**Non-homologous end-joining factor LIF1 (LIF1) in Saccharomyces cerevisiae**

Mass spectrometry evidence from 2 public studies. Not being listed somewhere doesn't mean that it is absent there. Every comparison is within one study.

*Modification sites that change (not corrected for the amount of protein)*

  S295 phosphorylation (P53150): nitrogen starvation vs exponential growth, wild type [Saccharomyces cerevisiae wild-type cells grown in synthetic dextrose complete medium]: 2x lower (n=6)
  T271 phosphorylation (P53150): rapamycin for 1 h vs untreated, in npr1 deletion cells [Saccharomyces cerevisiae cells grown in synthetic dextrose complete medium]: 1.7x lower (n=3)
  T271 phosphorylation (P53150): nitrogen starvation vs exponential growth, wild type [Saccharomyces cerevisiae wild-type cells grown in synthetic dextrose complete medium]: 5.1x lower (n=6)